Protein abundance in uninfected human SK-N-BE2 neuroblastoma cells (rows 1–426 of 5550)

SK-N-BE2 is a human neuroblastoma cell line derived from the sympathetic nervous system lineage. It is used here as a neuronal model for varicella-zoster virus (VZV) infection. These are the mock, uninfected cells, grown in standard serum-containing medium and lysed whole for label-free proteomics.

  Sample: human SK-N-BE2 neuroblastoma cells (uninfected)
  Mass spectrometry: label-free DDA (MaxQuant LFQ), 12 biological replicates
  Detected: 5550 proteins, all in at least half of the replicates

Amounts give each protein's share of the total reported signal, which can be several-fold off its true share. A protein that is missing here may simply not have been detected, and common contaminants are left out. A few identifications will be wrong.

Rank	Gene	Name	Amount (%)
1	ACTG1	Actin, cytoplasmic 2	1.3
2	H4C1	Histone H4	1.1
3	TUBA1B	Tubulin alpha-1B chain	0.81
4	HSP90AA1	Heat shock protein HSP 90-alpha	0.79
5	TUBB4B	Tubulin beta-4B chain	0.78
6	HSPD1	60 kDa heat shock protein, mitochondrial	0.78
7	H3C15	Histone H3.2	0.68
8	H2BC4	Histone H2B type 1-C/E/F/G/I	0.67
9	EEF1A1/EEF1A1P5	Elongation factor 1-alpha 1	0.66
10	EEF2	Elongation factor 2	0.64
11	H2AC18/H2AC20	Histone H2A type 2-A	0.62
12	HSPA8	Heat shock cognate 71 kDa protein	0.62
13	GAPDH	Glyceraldehyde-3-phosphate dehydrogenase	0.61
14	VIM	Vimentin	0.55
15	ENO1	Alpha-enolase	0.55
16	PRKDC	DNA-dependent protein kinase catalytic subunit	0.54
17	HNRNPA2B1	Heterogeneous nuclear ribonucleoproteins A2/B1	0.52
18	PKM	Pyruvate kinase PKM	0.47
19	HNRNPK	Heterogeneous nuclear ribonucleoprotein K	0.46
20	NUMA1	Nuclear mitotic apparatus protein 1	0.44
21	NPM1	Nucleophosmin	0.44
22	HNRNPU	Heterogeneous nuclear ribonucleoprotein U	0.44
23	NCL	Nucleolin	0.42
24	H1-2	Histone H1.2	0.41
25	DHX9	ATP-dependent RNA helicase A	0.41
26	HSP90AB1	Heat shock protein HSP 90-beta	0.37
27	LMNA	Prelamin-A/C	0.37
28	LDHB	L-lactate dehydrogenase B chain	0.37
29	ILF3	Interleukin enhancer-binding factor 3	0.36
30	FASN	Fatty acid synthase	0.36
31	HNRNPA1/HNRNPA1L2	Heterogeneous nuclear ribonucleoprotein A1	0.35
32	LRPPRC	Leucine-rich PPR motif-containing protein, mitochondrial	0.35
33	PARP1	Poly [ADP-ribose] polymerase 1	0.34
34	PPIA	Peptidyl-prolyl cis-trans isomerase A	0.33
35	DPYSL2	Dihydropyrimidinase-related protein 2	0.33
36	NME2	Nucleoside diphosphate kinase B	0.33
37	HNRNPM	Heterogeneous nuclear ribonucleoprotein M	0.33
38	HSP90B1	Endoplasmin	0.32
39	HSPA9	Stress-70 protein, mitochondrial	0.32
40	SFPQ	Splicing factor, proline- and glutamine-rich	0.3
41	PGK1	Phosphoglycerate kinase 1	0.29
42	CLTC	Clathrin heavy chain 1	0.28
43	SPTAN1	Spectrin alpha chain, non-erythrocytic 1	0.28
44	YWHAZ	14-3-3 protein zeta/delta	0.28
45	HNRNPC	Heterogeneous nuclear ribonucleoproteins C1/C2	0.28
46	MATR3	Matrin-3	0.27
47	PRDX1	Peroxiredoxin-1	0.26
48	H1-5	Histone H1.5	0.26
49	MDH2	Malate dehydrogenase, mitochondrial	0.26
50	LMNB1	Lamin-B1	0.26
51	CFL1	Cofilin-1	0.26
52	CCT8	T-complex protein 1 subunit theta	0.26
53	ATP5F1B	ATP synthase F(1) complex subunit beta, mitochondrial	0.26
54	TPI1	Triosephosphate isomerase	0.26
55	RPS27A	Ubiquitin-ribosomal protein eS31 fusion protein	0.25
56	MAP1B	Microtubule-associated protein 1B	0.25
57	TCP1	T-complex protein 1 subunit alpha	0.25
58	XRCC5	X-ray repair cross-complementing protein 5	0.24
59	CCT5	T-complex protein 1 subunit epsilon	0.24
60	PDIA3	Protein disulfide-isomerase A3	0.23
61	NONO	Non-POU domain-containing octamer-binding protein	0.23
62	YWHAE	14-3-3 protein epsilon	0.23
63	DYNC1H1	Cytoplasmic dynein 1 heavy chain 1	0.23
64	EIF4A1	Eukaryotic initiation factor 4A-I	0.23
65	RPL4	Large ribosomal subunit protein uL4	0.23
66	UCHL1	Ubiquitin carboxyl-terminal hydrolase isozyme L1	0.22
67	DDX5	Probable ATP-dependent RNA helicase DDX5	0.22
68	KPNB1	Importin subunit beta-1	0.22
69	CCT3	T-complex protein 1 subunit gamma	0.22
70	HNRNPA3	Heterogeneous nuclear ribonucleoprotein A3	0.22
71	HSPA5	Endoplasmic reticulum chaperone BiP	0.22
72	CCT2	T-complex protein 1 subunit beta	0.22
73	ALDOA	Fructose-bisphosphate aldolase A	0.22
74	ATP5F1A	ATP synthase F(1) complex subunit alpha, mitochondrial	0.21
75	HNRNPH1	Heterogeneous nuclear ribonucleoprotein H	0.21
76	HNRNPL	Heterogeneous nuclear ribonucleoprotein L	0.2
77	XRCC6	X-ray repair cross-complementing protein 6	0.2
78	SLC25A6	ADP/ATP translocase 3	0.2
79	CKB	Creatine kinase B-type	0.2
80	DPYSL5	Dihydropyrimidinase-related protein 5	0.19
81	DDX21	Nucleolar RNA helicase 2	0.19
82	PTBP1	Polypyrimidine tract-binding protein 1	0.19
83	VCP	Transitional endoplasmic reticulum ATPase	0.19
84	FLNA	Filamin-A	0.19
85	ANXA2/ANXA2P2	Annexin A2	0.19
86	SPTBN1	Spectrin beta chain, non-erythrocytic 1	0.19
87	CALM3/CALM2/CALM1	Calmodulin-3	0.19
88	PRPH	Peripherin	0.19
89	PRDX2	Peroxiredoxin-2	0.19
90	MKI67	Proliferation marker protein Ki-67	0.19
91	HNRNPR	Heterogeneous nuclear ribonucleoprotein R	0.18
92	TUBB	Tubulin beta chain	0.18
93	STIP1	Stress-induced-phosphoprotein 1	0.18
94	CCT6A	T-complex protein 1 subunit zeta	0.18
95	RPS4X	Small ribosomal subunit protein eS4, X isoform	0.17
96	GANAB	Neutral alpha-glucosidase AB	0.17
97	EEF1G	Elongation factor 1-gamma	0.17
98	TUFM	Elongation factor Tu, mitochondrial	0.17
99	CCT4	T-complex protein 1 subunit delta	0.17
100	GAP43	Neuromodulin	0.17
101	ACLY	ATP-citrate synthase	0.17
102	TOP2A	DNA topoisomerase 2-alpha	0.16
103	RPL7A	Large ribosomal subunit protein eL8	0.16
104	CCT7	T-complex protein 1 subunit eta	0.16
105	CALR	Calreticulin	0.16
106	RBMX	RNA-binding motif protein, X chromosome	0.16
107	RAN	GTP-binding nuclear protein Ran	0.16
108	FSCN1	Fascin	0.16
109	DDX39B	Spliceosome RNA helicase DDX39B	0.16
110	MYH10	Myosin-10	0.15
111	RPL6	Large ribosomal subunit protein eL6	0.15
112	RPS3A	Small ribosomal subunit protein eS1	0.15
113	PABPC1	Polyadenylate-binding protein 1	0.15
114	CANX	Calnexin	0.14
115	RPS3	Small ribosomal subunit protein uS3	0.14
116	UBA1	Ubiquitin-like modifier-activating enzyme 1	0.14
117	MSN	Moesin	0.14
118	P4HB	Protein disulfide-isomerase	0.14
119	SNRNP200	U5 small nuclear ribonucleoprotein 200 kDa helicase	0.14
120	ILF2	Interleukin enhancer-binding factor 2	0.14
121	FKBP4	Peptidyl-prolyl cis-trans isomerase FKBP4	0.14
122	HADHA	Trifunctional enzyme subunit alpha, mitochondrial	0.14
123	GDI2	Rab GDP dissociation inhibitor beta	0.14
124	AHCY	Adenosylhomocysteinase	0.14
125	YWHAQ	14-3-3 protein theta	0.14
126	PHGDH	D-3-phosphoglycerate dehydrogenase	0.13
127	HSPA1A/HSPA1B	Heat shock 70 kDa protein 1A	0.13
128	RPS11	Small ribosomal subunit protein uS17	0.13
129	BASP1	Brain acid soluble protein 1	0.13
130	TUBB2B	Tubulin beta-2B chain	0.13
131	RPL3	Large ribosomal subunit protein uL3	0.13
132	HNRNPD	Heterogeneous nuclear ribonucleoprotein D0	0.13
133	SF3B1	Splicing factor 3B subunit 1	0.13
134	FUS	RNA-binding protein FUS	0.13
135	DDX17	Probable ATP-dependent RNA helicase DDX17	0.13
136	MACROH2A1	Core histone macro-H2A.1	0.13
137	EPRS1	Bifunctional glutamate/proline--tRNA ligase	0.13
138	MTHFD1	C-1-tetrahydrofolate synthase, cytoplasmic	0.13
139	GSTP1	Glutathione S-transferase P	0.13
140	MOB4	MOB-like protein phocein	0.13
141	EIF3A	Eukaryotic translation initiation factor 3 subunit A	0.13
142	H2AZ1/H2AZ2	Histone H2A.Z	0.13
143	RPL7	Large ribosomal subunit protein uL30	0.13
144	YBX1	Y-box-binding protein 1	0.12
145	CSE1L	Exportin-2	0.12
146	RPL8	Large ribosomal subunit protein uL2	0.12
147	MARCKS	Myristoylated alanine-rich C-kinase substrate	0.12
148	VARS1	Valine--tRNA ligase	0.12
149	FABP5	Fatty acid-binding protein 5	0.12
150	PA2G4	Proliferation-associated protein 2G4	0.12
151	TKT	Transketolase	0.12
152	HMGB2	High mobility group protein B2	0.12
153	NEFM	Neurofilament medium polypeptide	0.12
154	PFN1	Profilin-1	0.12
155	RPSA	Small ribosomal subunit protein uS2	0.12
156	IDH2	Isocitrate dehydrogenase [NADP], mitochondrial	0.12
157	TUBB3	Tubulin beta-3 chain	0.12
158	GTF2I	General transcription factor II-I	0.12
159	CAD	Multifunctional protein CAD	0.12
160	PHB1	Prohibitin 1	0.12
161	MCM3	DNA replication licensing factor MCM3	0.12
162	PRPF8	Pre-mRNA-processing-splicing factor 8	0.12
163	PCBP2	Poly(rC)-binding protein 2	0.12
164	TPM3	Tropomyosin alpha-3 chain	0.12
165	RPL13	Large ribosomal subunit protein eL13	0.12
166	RPLP0/RPLP0P6	Large ribosomal subunit protein uL10	0.12
167	GOT2	Aspartate aminotransferase, mitochondrial	0.12
168	HMGB1/HMGB1P1	High mobility group protein B1	0.12
169	MCM4	DNA replication licensing factor MCM4	0.12
170	RPS9	Small ribosomal subunit protein uS4	0.12
171	CHD4	Chromodomain-helicase-DNA-binding protein 4	0.12
172	TRAP1	Heat shock protein 75 kDa, mitochondrial	0.12
173	HSPE1	10 kDa heat shock protein, mitochondrial	0.12
174	LMNB2	Lamin-B2	0.12
175	EIF5A/EIF5AL1	Eukaryotic translation initiation factor 5A-1	0.11
176	TPR	Nucleoprotein TPR	0.11
177	IARS1	Isoleucine--tRNA ligase, cytoplasmic	0.11
178	MCM5	DNA replication licensing factor MCM5	0.11
179	DHX15	ATP-dependent RNA helicase DHX15	0.11
180	SF3B2	Splicing factor 3B subunit 2	0.11
181	RPS2	Small ribosomal subunit protein uS5	0.11
182	ACTN1	Alpha-actinin-1	0.11
183	RACK1	Small ribosomal subunit protein RACK1	0.11
184	VDAC2	Non-selective voltage-gated ion channel VDAC2	0.11
185	TH	Tyrosine 3-monooxygenase	0.11
186	INA	Alpha-internexin	0.11
187	HNRNPAB	Heterogeneous nuclear ribonucleoprotein A/B	0.11
188	MCM6	DNA replication licensing factor MCM6	0.11
189	RPN1	Dolichyl-diphosphooligosaccharide--protein glycosyltransferase subunit 1	0.11
190	SET/SETSIP	Protein SET	0.11
191	DBN1	Drebrin	0.11
192	PDIA6	Protein disulfide-isomerase A6	0.11
193	PRDX6	Peroxiredoxin-6	0.11
194	RPS8	Small ribosomal subunit protein eS8	0.1
195	NASP	Nuclear autoantigenic sperm protein	0.1
196	DARS1	Aspartate--tRNA ligase, cytoplasmic	0.1
197	RPS18	Small ribosomal subunit protein uS13	0.1
198	APEX1	DNA repair nuclease/redox regulator APEX1	0.1
199	RPS16	Small ribosomal subunit protein uS9	0.1
200	MCM7	DNA replication licensing factor MCM7	0.1
201	RBBP4	Histone-binding protein RBBP4	0.1
202	KHSRP	Far upstream element-binding protein 2	0.1
203	ACAT1	Acetyl-CoA acetyltransferase, mitochondrial	0.1
204	PGAM1	Phosphoglycerate mutase 1	0.1
205	HK1	Hexokinase-1	0.1
206	HNRNPA0	Heterogeneous nuclear ribonucleoprotein A0	0.1
207	PEBP1	Phosphatidylethanolamine-binding protein 1	0.1
208	SMARCA5	SWI/SNF-related matrix-associated actin-dependent regulator of chromatin subfamily A member 5	0.1
209	PPP2R1A	Serine/threonine-protein phosphatase 2A 65 kDa regulatory subunit A alpha isoform	0.1
210	PDIA4	Protein disulfide-isomerase A4	0.1
211	SRSF1	Serine/arginine-rich splicing factor 1	0.1
212	NES	Nestin	0.098
213	RSL1D1	Ribosomal L1 domain-containing protein 1	0.098
214	ANXA6	Annexin A6	0.097
215	LARS1	Leucine--tRNA ligase, cytoplasmic	0.097
216	ALDH18A1	Delta-1-pyrroline-5-carboxylate synthase	0.097
217	TAGLN2	Transgelin-2	0.097
218	SUPT16H	FACT complex subunit SPT16	0.096
219	HYOU1	Hypoxia up-regulated protein 1	0.096
220	RCC2	Protein RCC2	0.096
221	DDB1	DNA damage-binding protein 1	0.095
222	SYNCRIP	Heterogeneous nuclear ribonucleoprotein Q	0.094
223	VDAC1	Non-selective voltage-gated ion channel VDAC1	0.094
224	BANF1	Barrier-to-autointegration factor	0.093
225	RPL5	Large ribosomal subunit protein uL18	0.093
226	XPO1	Exportin-1	0.093
227	DDX3X	ATP-dependent RNA helicase DDX3X	0.093
228	RPL10/RPL10L	Large ribosomal subunit protein uL16	0.093
229	EEF1D	Elongation factor 1-delta	0.092
230	NOP56	Nucleolar protein 56	0.092
231	SERBP1	SERPINE1 mRNA-binding protein 1	0.091
232	HSPA4	Heat shock 70 kDa protein 4	0.091
233	ACO2	Aconitate hydratase, mitochondrial	0.091
234	EIF4A3	Eukaryotic initiation factor 4A-III	0.091
235	SF3B3	Splicing factor 3B subunit 3	0.09
236	SND1	Staphylococcal nuclease domain-containing protein 1	0.09
237	ATIC	Bifunctional purine biosynthesis protein ATIC	0.09
238	PHB2	Prohibitin-2	0.09
239	RPS7	Small ribosomal subunit protein eS7	0.09
240	MYH9	Myosin-9	0.089
241	PARK7	Parkinson disease protein 7	0.089
242	PRKCSH	Glucosidase 2 subunit beta	0.089
243	RBM14	RNA-binding protein 14	0.089
244	RPL27	Large ribosomal subunit protein eL27	0.089
245	PAICS	Bifunctional phosphoribosylaminoimidazole carboxylase/phosphoribosylaminoimidazole succinocarboxamide synthetase	0.089
246	PPIB	Peptidyl-prolyl cis-trans isomerase B	0.088
247	IMMT	MICOS complex subunit MIC60	0.088
248	PPA1	Inorganic pyrophosphatase	0.088
249	SMC1A	Structural maintenance of chromosomes protein 1A	0.088
250	RPL23A	Large ribosomal subunit protein uL23	0.088
251	GPI	Glucose-6-phosphate isomerase	0.088
252	CNTN1	Contactin-1	0.088
253	STMN1	Stathmin	0.088
254	ATP2A2	Sarcoplasmic/endoplasmic reticulum calcium ATPase 2	0.086
255	RPLP2	Large ribosomal subunit protein P2	0.085
256	SHMT2	Serine hydroxymethyltransferase, mitochondrial	0.085
257	YWHAG	14-3-3 protein gamma	0.085
258	TMPO	Lamina-associated polypeptide 2, isoform alpha	0.084
259	MCM2	DNA replication licensing factor MCM2	0.084
260	TXN	Thioredoxin	0.084
261	HNRNPUL2	Heterogeneous nuclear ribonucleoprotein U-like protein 2	0.084
262	SSB	Lupus La protein	0.084
263	RPL10A	Large ribosomal subunit protein uL1	0.083
264	KTN1	Kinectin	0.083
265	LONP1	Lon protease homolog, mitochondrial	0.082
266	HADHB	Trifunctional enzyme subunit beta, mitochondrial	0.082
267	NCAM1	Neural cell adhesion molecule 1	0.082
268	SF3A1	Splicing factor 3A subunit 1	0.081
269	FUBP1	Far upstream element-binding protein 1	0.081
270	CAND1	Cullin-associated NEDD8-dissociated protein 1	0.081
271	RPL12	Large ribosomal subunit protein uL11	0.08
272	PCNA	Proliferating cell nuclear antigen	0.08
273	RPL18	Large ribosomal subunit protein eL18	0.08
274	RPS13	Small ribosomal subunit protein uS15	0.079
275	LRRC59	Leucine-rich repeat-containing protein 59	0.078
276	SMC3	Structural maintenance of chromosomes protein 3	0.077
277	H3-7	Histone H3-7	0.077
278	ADAR	Double-stranded RNA-specific adenosine deaminase	0.076
279	MIF	Macrophage migration inhibitory factor	0.076
280	PCBP1	Poly(rC)-binding protein 1	0.075
281	DDX1	ATP-dependent RNA helicase DDX1	0.075
282	SOD1	Superoxide dismutase [Cu-Zn]	0.075
283	EFTUD2	116 kDa U5 small nuclear ribonucleoprotein component	0.074
284	TLN1	Talin-1	0.074
285	TOP1	DNA topoisomerase 1	0.072
286	HDGF	Hepatoma-derived growth factor	0.072
287	TRIM28	Transcription intermediary factor 1-beta	0.072
288	FBL	rRNA 2'-O-methyltransferase fibrillarin	0.072
289	KHDRBS1	KH domain-containing, RNA-binding, signal transduction-associated protein 1	0.072
290	GNB1	Guanine nucleotide-binding protein G(I)/G(S)/G(T) subunit beta-1	0.071
291	CS	Citrate synthase, mitochondrial	0.071
292	PRDX4	Peroxiredoxin-4	0.07
293	H1-10	Histone H1.10	0.07
294	RANBP2	E3 SUMO-protein ligase RanBP2	0.07
295	HNRNPF	Heterogeneous nuclear ribonucleoprotein F	0.07
296	RPS14	Small ribosomal subunit protein uS11	0.07
297	SEPTIN9	Septin-9	0.07
298	PSIP1	PC4 and SFRS1-interacting protein	0.07
299	RPL17	Large ribosomal subunit protein uL22	0.07
300	RPL9	Large ribosomal subunit protein uL6	0.07
301	LGALS1	Galectin-1	0.069
302	PYCR1	Pyrroline-5-carboxylate reductase 1, mitochondrial	0.069
303	NUDC	Nuclear migration protein nudC	0.069
304	TFRC	Transferrin receptor protein 1	0.069
305	ST13/ST13P4/ST13P5	Hsc70-interacting protein	0.069
306	ATP1A1	Sodium/potassium-transporting ATPase subunit alpha-1	0.068
307	CRMP1	Dihydropyrimidinase-related protein 1	0.068
308	EIF3B	Eukaryotic translation initiation factor 3 subunit B	0.068
309	EEF1A2	Elongation factor 1-alpha 2	0.068
310	HINT1	Adenosine 5'-monophosphoramidase HINT1	0.067
311	HP1BP3	Heterochromatin protein 1-binding protein 3	0.067
312	C1QBP	Complement component 1 Q subcomponent-binding protein, mitochondrial	0.067
313	PTGES3	Prostaglandin E synthase 3	0.067
314	KIF5B	Kinesin-1 heavy chain	0.067
315	ARHGDIA	Rho GDP-dissociation inhibitor 1	0.066
316	RPL27A	Large ribosomal subunit protein uL15	0.066
317	RPL23	Large ribosomal subunit protein uL14	0.066
318	AHNAK	Neuroblast differentiation-associated protein AHNAK	0.066
319	G3BP1	Ras GTPase-activating protein-binding protein 1	0.066
320	HNRNPH3	Heterogeneous nuclear ribonucleoprotein H3	0.066
321	TUBA1A	Tubulin alpha-1A chain	0.066
322	RPS19	Small ribosomal subunit protein eS19	0.065
323	COPA	Coatomer subunit alpha	0.065
324	PRPF19	Pre-mRNA-processing factor 19	0.065
325	NOP58	Nucleolar protein 58	0.065
326	RPL15	Large ribosomal subunit protein eL15	0.065
327	RPN2	Dolichyl-diphosphooligosaccharide--protein glycosyltransferase subunit 2	0.065
328	ACTC1/ACTA1/ACTA2/…	Actin, alpha cardiac muscle 1	0.065
329	RPL18A	Large ribosomal subunit protein eL20	0.065
330	MDH1	Malate dehydrogenase, cytoplasmic	0.064
331	RPS6	Small ribosomal subunit protein eS6	0.064
332	CHORDC1	Cysteine and histidine-rich domain-containing protein 1	0.064
333	SAFB	Scaffold attachment factor B1	0.064
334	EIF3C/EIF3CL	Eukaryotic translation initiation factor 3 subunit C	0.064
335	RPL14	Large ribosomal subunit protein eL14	0.064
336	HDAC2	Histone deacetylase 2	0.064
337	SSRP1	FACT complex subunit SSRP1	0.064
338	PGD	6-phosphogluconate dehydrogenase, decarboxylating	0.064
339	CACYBP	Calcyclin-binding protein	0.063
340	CCAR2	Cell cycle and apoptosis regulator protein 2	0.063
341	SMARCA4	SWI/SNF-related matrix-associated actin-dependent regulator of chromatin subfamily A member 4	0.062
342	EIF4G1	Eukaryotic translation initiation factor 4 gamma 1	0.062
343	ALYREF	THO complex subunit 4	0.062
344	ELAVL4	ELAV-like protein 4	0.061
345	AKAP12	A-kinase anchor protein 12	0.061
346	RPS20	Small ribosomal subunit protein uS10	0.061
347	PSMD2	26S proteasome non-ATPase regulatory subunit 2	0.061
348	HSPH1	Heat shock protein 105 kDa	0.061
349	SARS1	Serine--tRNA ligase, cytoplasmic	0.061
350	RPS12	Small ribosomal subunit protein eS12	0.061
351	TPM4	Tropomyosin alpha-4 chain	0.061
352	PDCD11	Protein RRP5 homolog	0.061
353	AKR1B1	Aldo-keto reductase family 1 member B1	0.06
354	PTMA	Prothymosin alpha	0.06
355	SLC25A3	Solute carrier family 25 member 3	0.059
356	DUT	Deoxyuridine 5'-triphosphate nucleotidohydrolase, mitochondrial	0.059
357	ANP32A	Acidic leucine-rich nuclear phosphoprotein 32 family member A	0.059
358	RALY	RNA-binding protein Raly	0.058
359	RARS1	Arginine--tRNA ligase, cytoplasmic	0.058
360	THRAP3	Thyroid hormone receptor-associated protein 3	0.058
361	AARS1	Alanine--tRNA ligase, cytoplasmic	0.058
362	NOLC1	Nucleolar and coiled-body phosphoprotein 1	0.058
363	RPS25	Small ribosomal subunit protein eS25	0.058
364	RPL26	Large ribosomal subunit protein uL24	0.058
365	RPS5	Small ribosomal subunit protein uS7	0.057
366	SDHA	Succinate dehydrogenase [ubiquinone] flavoprotein subunit, mitochondrial	0.057
367	RTCB	RNA-splicing ligase RtcB homolog	0.057
368	GCN1	Stalled ribosome sensor GCN1	0.057
369	H3-3A	Histone H3.3	0.057
370	SRRM2	Serine/arginine repetitive matrix protein 2	0.057
371	IPO7	Importin-7	0.057
372	ELAVL1	ELAV-like protein 1	0.057
373	TNPO1	Transportin-1	0.057
374	RPL19	Large ribosomal subunit protein eL19	0.057
375	FH	Fumarate hydratase, mitochondrial	0.056
376	PRDX3	Thioredoxin-dependent peroxide reductase, mitochondrial	0.056
377	EEF1B2	Elongation factor 1-beta	0.056
378	SNRNP70	U1 small nuclear ribonucleoprotein 70 kDa	0.056
379	SRSF7	Serine/arginine-rich splicing factor 7	0.056
380	NNT	NAD(P) transhydrogenase, mitochondrial	0.056
381	NDUFS1	NADH-ubiquinone oxidoreductase 75 kDa subunit, mitochondrial	0.055
382	IMPDH2	Inosine-5'-monophosphate dehydrogenase 2	0.055
383	PSMD11	26S proteasome non-ATPase regulatory subunit 11	0.055
384	MAP2	Microtubule-associated protein 2	0.055
385	KPNA2	Importin subunit alpha-1	0.055
386	SRSF3	Serine/arginine-rich splicing factor 3	0.055
387	RPL30	Large ribosomal subunit protein eL30	0.055
388	RBP1	Retinol-binding protein 1	0.055
389	MACROH2A2	Core histone macro-H2A.2	0.055
390	SNRPD2	Small nuclear ribonucleoprotein Sm D2	0.055
391	RPL21	Large ribosomal subunit protein eL21	0.054
392	EIF2S1	Eukaryotic translation initiation factor 2 subunit 1	0.054
393	RPL11	Large ribosomal subunit protein uL5	0.054
394	MYBBP1A	Myb-binding protein 1A	0.054
395	FARSB	Phenylalanine--tRNA ligase beta subunit	0.054
396	DNMT1	DNA (cytosine-5)-methyltransferase 1	0.054
397	RPL32	Large ribosomal subunit protein eL32	0.054
398	MDC1	Mediator of DNA damage checkpoint protein 1	0.053
399	MYO1B	Unconventional myosin-Ib	0.053
400	COX4I1	Cytochrome c oxidase subunit 4 isoform 1, mitochondrial	0.053
401	EIF3L	Eukaryotic translation initiation factor 3 subunit L	0.053
402	RPL31	Large ribosomal subunit protein eL31	0.053
403	PPP1CB	Serine/threonine-protein phosphatase PP1-beta catalytic subunit	0.053
404	BCLAF1	Bcl-2-associated transcription factor 1	0.053
405	HSD17B10	3-hydroxyacyl-CoA dehydrogenase type-2	0.053
406	PRMT1	Protein arginine N-methyltransferase 1	0.053
407	RBM4	RNA-binding protein 4	0.052
408	PC	Pyruvate carboxylase, mitochondrial	0.052
409	RPS17	Small ribosomal subunit protein eS17	0.052
410	CYCS	Cytochrome c	0.052
411	CKAP5	Cytoskeleton-associated protein 5	0.052
412	SRP14	Signal recognition particle 14 kDa protein	0.052
413	GLO1	Lactoylglutathione lyase	0.052
414	HSPA6	Heat shock 70 kDa protein 6	0.051
415	PFKM	ATP-dependent 6-phosphofructokinase, muscle type	0.051
416	PFAS	Phosphoribosylformylglycinamidine synthase	0.051
417	RAD50	DNA repair protein RAD50	0.051
418	MTCH2	Mitochondrial carrier homolog 2	0.051
419	YARS1	Tyrosine--tRNA ligase, cytoplasmic	0.051
420	HNRNPDL	Heterogeneous nuclear ribonucleoprotein D-like	0.051
421	EIF2S3/EIF2S3B	Eukaryotic translation initiation factor 2 subunit 3	0.051
422	DDX6	Probable ATP-dependent RNA helicase DDX6	0.051
423	RPS15A	Small ribosomal subunit protein uS8	0.051
424	ABCE1	ATP-binding cassette sub-family E member 1	0.051
425	GTPBP4	GTP-binding protein 4	0.05
426	PUF60	Poly(U)-binding-splicing factor PUF60	0.05

Cytoskeletal proteins, histones, chaperones, translation elongation factors and glycolytic enzymes make up the most abundant proteins, as expected for a proliferating cell line. Dihydropyrimidinase-related protein 2 (DPYSL2, also called CRMP2) ranks high, which fits the neuronal character of the line.